Saccharomyces cerevisiae SSH1 (Sec sixty-one protein homolog) [P38353]

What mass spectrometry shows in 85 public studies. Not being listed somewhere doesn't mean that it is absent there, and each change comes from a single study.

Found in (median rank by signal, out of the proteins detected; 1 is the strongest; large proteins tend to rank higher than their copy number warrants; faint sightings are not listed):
cultured cells  rank 900 of 3200 (70 studies, middle half 630 to 1300)
colonies  rank 970 of 2500 (1 study)
meiotic cells  rank 1000 of 2600 (1 study)

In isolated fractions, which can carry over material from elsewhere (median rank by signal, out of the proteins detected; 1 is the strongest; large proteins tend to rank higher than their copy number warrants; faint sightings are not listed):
cultured cells, ER membranes, Elo3 immunoisolation  rank 26 of 2100 (1 study)
cultured cells, vacuolar membrane  rank 67 of 2600 (1 study)
cultured cells, ER membranes, Rtn1 immunoisolation  rank 71 of 1600 (1 study)
cultured cells, 6,000 g pellet  rank 150 of 4000 (1 study)
cultured cells, 12,000 g pellet  rank 220 of 3600 (1 study)
cultured cells, pellet fraction (high molecular weight complexes)  rank 110 of 830 (1 study)
cultured cells, 1,000 g pellet  rank 250 of 3900 (1 study)
cultured cells, 3,000 g pellet  rank 270 of 3900 (1 study)
cultured cells, carbonate-washed membranes  rank 250 of 2900 (1 study)
cultured cells, insoluble fraction  rank 360 of 3000 (2 studies, 270 to 450)
cultured cells, 24,000 g pellet  rank 460 of 3400 (1 study)
cultured cells, nucleus  rank 490 of 3300 (1 study)
cultured cells, mitochondria  rank 550 of 2900 (4 studies, 220 to 640)
cultured cells, soluble fraction  rank 440 of 1800 (1 study)
cultured cells, crude membranes  rank 630 of 3500 (1 study)
cultured cells, ribosomes  rank 560 of 1900 (1 study)

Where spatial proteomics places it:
endoplasmic reticulum  yeast cells

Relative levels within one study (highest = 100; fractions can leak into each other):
fractions of cultured cells: ER membranes, Rtn1 immunoisolation 100, carbonate-washed membranes 18, crude membranes 9, whole 4
fractions of cultured cells: 6,000 g pellet 100, 1,000 g pellet 72, 3,000 g pellet 67, 12,000 g pellet 57, down to 78,000 g pellet 1

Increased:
Zeocin vs untreated, in arp8 deletion cells [whole-cell extract of alpha-factor G1-arrested Saccharomyces cerevisiae cells]: 1.4-fold (n=3)
10 mM 3-AT (15 min) vs untreated, monosome fraction [sucrose gradient fractions of formaldehyde-crosslinked cytoplasmic extracts from Saccharomyces cerevisiae BY4741 cells]: 2.1-fold (n=4)

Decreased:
42 °C for 30 min vs 25 °C [Saccharomyces cerevisiae cultures (total lysate)]: 3.3-fold (n=3)
heat stress 37 °C for 30 min vs 25 °C, both with bortezomib [Saccharomyces cerevisiae cells in culture, treated with bortezomib]: 2.5-fold (n=3)
Hsf1 depletion with Msn2/Msn4 deletion vs wild type, at 37 °C for 60 min [Saccharomyces cerevisiae cells]: 1.6-fold (n=3)
desiccated and rehydrated soluble fraction vs total lysate [clarified lysate of Saccharomyces cerevisiae BY4742 cells from log-phase culture]: 10-fold (n=3)

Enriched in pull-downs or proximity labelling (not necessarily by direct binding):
His-Hsc82 pull-down vs untagged strain pull-down [cobalt-affinity pull-downs from UV-irradiated Saccharomyces cerevisiae W303 cells]: 2.1-fold (n=3)
Stm1 pull-down vs GFP control pull-down [anti-c-Myc pull-downs from Saccharomyces cerevisiae cells treated with cycloheximide]: quantified only in Stm1 full-length (n=3)
Stm1 deltaIDR pull-down vs GFP control pull-down [anti-c-Myc pull-downs from Saccharomyces cerevisiae cells treated with cycloheximide]: quantified only in Stm1 deltaIDR (n=3)
ALFA-tagged Lcb1 lacking transmembrane helix 1 pull-down vs untagged control pull-down [anti-ALFA pull-downs from Saccharomyces cerevisiae cells]: 2.1-fold (n=3)

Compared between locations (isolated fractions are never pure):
pellet vs supernatant fraction, unstressed [high-speed sedimentation fractions of cross-linked lysate of Saccharomyces cerevisiae cells expressing Myc-tagged Tpk3]: 5-fold higher (n=3)
Elo3-isolated ER membranes vs whole cell lysate [Saccharomyces cerevisiae cells expressing Elo3 bait grown in SCD complete medium]: 40-fold higher (n=3)
Rtn1-isolated ER membranes vs whole cell lysate [Saccharomyces cerevisiae cells expressing Rtn1 bait grown in SCD complete medium]: 41-fold higher (n=3)